# MAP1B Microtubule associated protein 1B in Sus scrofa [A0A286ZJQ4]

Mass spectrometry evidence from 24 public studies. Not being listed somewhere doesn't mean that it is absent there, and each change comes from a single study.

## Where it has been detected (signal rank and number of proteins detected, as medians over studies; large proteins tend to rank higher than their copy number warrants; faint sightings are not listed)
• cerebral cortex [no. 44 of 4600 (1 study)]
• anterior pituitary cells [no. 64 of 6400 (1 study)]
• caudate nucleus [no. 65 of 5100 (1 study)]
• left atrium [no. 280 of 5200 (1 study)]
• right atrium [no. 370 of 5200 (1 study)]
• pituitary gland [no. 520 of 6400 (1 study)]
• artery [no. 310 of 2100 (1 study)]
• left ventricle [no. 560 of 5000 (1 study)]
• right ventricle [no. 650 of 5000 (1 study)]
• breast [no. 680 of 2200 (1 study)]
• IPEC-J2 cells [no. 740 of 2000 (1 study)]
• small intestine submucosa [no. 590 of 1300 (1 study)]
• IPEC-J2 cells (Sus scrofa with Salmonella enterica) [no. 760 of 2100 (1 study)]
• heart [no. 960 of 2400 (1 study)]
• lung lower lobe [no. 1200 of 3200 (1 study)]
• lung upper lobe [no. 1200 of 2900 (1 study)]
• airway leukocytes [no. 1100 of 2400 (1 study)]
• lung [no. 1500 of 4200 (2 studies, 780 to 2300)]
• sperm [no. 860 of 1300 (1 study)]
• heart [no. 910 of 1400 (1 study)]
• endometrium [no. 1800 of 5100 (1 study)]
• oocytes [no. 1100 of 1700 (1 study)]
• longissimus dorsi muscle [no. 2000 of 5100 (1 study)]
• granulosa cells [no. 2000 of 3700 (2 studies, 1900 to 2100)]
• lung [no. 2400 of 4600 (1 study)]
• heart left ventricle [no. 2200 of 3500 (1 study)]
• pancreas [no. 3500 of 6500 (2 studies, 3300 to 3800)]
• pancreatic ductal organoids [no. 4100 of 8300 (1 study)]

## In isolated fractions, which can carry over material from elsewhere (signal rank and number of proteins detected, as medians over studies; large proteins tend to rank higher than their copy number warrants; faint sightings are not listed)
• artery, decellularized extracellular matrix [no. 440 of 2400 (1 study)]

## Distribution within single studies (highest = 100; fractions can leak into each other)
• left atrium 100, right atrium 78, left ventricle 43, right ventricle 33

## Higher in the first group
• skeletal muscle (tibialis cranialis) of 3.5-month-old pigs | Duchenne muscular dystrophy model (DMD exon 52 deletion) vs wild type | 3.2× (n=3)

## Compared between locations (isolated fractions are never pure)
• heart tissue biopsies of pigs | left atrium vs left ventricle | 2.3× higher (n=3)
• heart tissue biopsies of pigs | right atrium vs right ventricle | 2.2× higher (n=3)